# Caenorhabditis elegans myo-1 – Myosin-1

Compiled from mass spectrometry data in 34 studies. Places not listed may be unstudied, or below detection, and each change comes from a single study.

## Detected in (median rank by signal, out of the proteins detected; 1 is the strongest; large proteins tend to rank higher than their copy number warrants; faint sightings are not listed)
* young adult; rank 25 of 3000 (4 studies, 11 to 64)
* whole animal; rank 120 of 4300 (5 studies, 44 to 350)
* L4 larva; rank 200 of 3800 (2 studies, 79 to 330)
* whole body (Caenorhabditis elegans with Salmonella enterica); rank 65 of 320 (1 study)
* larva; rank 280 of 3300 (1 study)
* adult worm; rank 240 of 2100 (1 study)
* whole organism; rank 350 of 3800 (7 studies, 34 to 1000)
* whole body; rank 440 of 3300 (10 studies, middle half 220 to 490)
* whole worm; rank 320 of 1400 (1 study)
* dauer larva; rank 550 of 3100 (1 study)
* gravid adult; rank 630 of 3400 (1 study)

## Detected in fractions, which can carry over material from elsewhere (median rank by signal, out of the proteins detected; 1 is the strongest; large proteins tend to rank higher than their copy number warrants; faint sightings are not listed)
* whole-animal lysate, insoluble fraction; rank 29 of 2700 (1 study)
* larva, soluble fraction; rank 17 of 790 (1 study)
* whole-animal lysate, soluble fraction; rank 110 of 4000 (1 study)
* whole animal, polysomes; rank 180 of 2900 (1 study)
* whole animal, insoluble fraction; rank 230 of 3900 (1 study)
* L4 larva, mitochondria; rank 490 of 5900 (1 study)

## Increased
* whole daf-2(e1370) mutant Caenorhabditis elegans larvae | L3 larvae (exiting dauer) vs dauer larvae | 2.7-fold (n=3)
* whole 4-day-old adult Caenorhabditis elegans EG1285 unc-47p::GFP GABAergic reporter worms | 200 µg/mL silica nanoparticles vs water mock control | 2.1-fold (n=6)
* whole wild-type Caenorhabditis elegans worms grown on E. coli | metformin (100 mM) vs untreated, in wild-type worms | 1.6-fold (n=3)

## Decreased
* single whole adult Caenorhabditis elegans worms | adult day 10 vs adult day 1 | 1.8-fold (n=10)
* single whole adult Caenorhabditis elegans worms | adult day 5 vs adult day 1 | 1.5-fold (n=11)
* insoluble protein aggregates from Caenorhabditis elegans | day 6 vs day 0, wild type | 1.6-fold (n=3)
* whole adult C. elegans worms | day 15 vs day 1 of adulthood, wild type | 1.8-fold (n=4)

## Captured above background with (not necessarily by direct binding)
* immunoprecipitates from wild-type Caenorhabditis elegans at day 5 of adulthood | anti-Lys48-linked polyubiquitin IP vs anti-FLAG control IP | 2.6-fold (n=3)
* antiserum co-immunoprecipitations from lysate of mixed-stage Caenorhabditis elegans worms | Sip1 pull-down vs pre-immune serum control, at 20 °C | 3.9-fold (n=3)
* TurboID proximity-labelling pull-downs from adult Caenorhabditis elegans | TurboID::PRG-1 pull-down vs TurboID::PIE-1 3'UTR control | 3.8-fold (n=3)